## AMBP, Protein AMBP, Equus caballus

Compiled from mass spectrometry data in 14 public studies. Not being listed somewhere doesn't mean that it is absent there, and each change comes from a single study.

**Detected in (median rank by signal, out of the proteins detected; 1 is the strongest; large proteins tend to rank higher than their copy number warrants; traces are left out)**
* blood serum  #6 of 20 (1 study)
* articular cartilage  #77 of 3000 (1 study)
* superficial digital flexor tendon  #100 of 4600 (1 study)
* deep digital flexor tendon  #96 of 3900 (1 study)
* synovial fluid  #37 of 420 (2 studies, 30 to 44)
* common digital extensor tendon  #130 of 3800 (1 study)
* blood plasma  #38 of 110 (2 studies, 37 to 40)
* left atrium  #220 of 3100 (3 studies, 170 to 920)
* peritoneal fluid  #40 of 100 (1 study)
* dental pulp  #140 of 880 (1 study)
* endometrium  #430 of 2000 (1 study)
* right atrium  #660 of 3900 (2 studies, 230 to 1100)
* left ventricle  #800 of 3600 (2 studies, 390 to 1200)
* right ventricle  #1000 of 4600 (1 study)

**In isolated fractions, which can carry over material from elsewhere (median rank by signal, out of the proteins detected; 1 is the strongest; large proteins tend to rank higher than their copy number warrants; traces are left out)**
* synovial fluid, depleted of abundant proteins  #32 of 280 (1 study)
* blood plasma, depleted of abundant proteins  #64 of 930 (1 study)